Title: BT_1036, Coagulation factor 5/8 type, C-terminal, Bacteroides thetaiotaomicron

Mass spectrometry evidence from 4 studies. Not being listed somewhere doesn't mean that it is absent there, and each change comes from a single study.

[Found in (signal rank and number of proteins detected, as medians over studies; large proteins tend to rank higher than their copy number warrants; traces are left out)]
cultured cells  rank 960 of 2200 (1 study)

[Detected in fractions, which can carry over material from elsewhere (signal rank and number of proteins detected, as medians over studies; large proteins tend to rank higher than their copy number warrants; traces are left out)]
cultured cells, outer membrane vesicles  rank 66 of 760 (1 study)
cultured cells, membranes  rank 920 of 3200 (1 study)

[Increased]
egg-white protein vs glucose as sole carbon source [Bacteroides thetaiotaomicron VPI-5482 cultures in minimal medium]: quantified only in Egg white (n=3)
mucin vs glucose as sole carbon source [Bacteroides thetaiotaomicron VPI-5482 cultures in minimal medium]: quantified only in Mucin (n=3)
egg-white protein vs yeast protein as sole carbon source [Bacteroides thetaiotaomicron VPI-5482 cultures in minimal medium]: quantified only in Egg white (n=4)
glucose-6-phosphate dehydrogenase (BT1221) deletion vs wild type [outer membrane vesicles from cultures of Bacteroides thetaiotaomicron VPI-5482]: 1.5x (n=5)
ppGpp0 in rokA deletion vs rokA deletion alone [whole cells of Bacteroides thetaiotaomicron VPI-5482]: 2x (n=5)
rokA deletion in ppGpp0 background vs ppGpp0 alone [whole cells of Bacteroides thetaiotaomicron VPI-5482]: 1.8x (n=6)

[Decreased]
BT1221 (G6PDH) deletion vs wild type [whole cells of Bacteroides thetaiotaomicron VPI-5482]: 4.6x (n=6)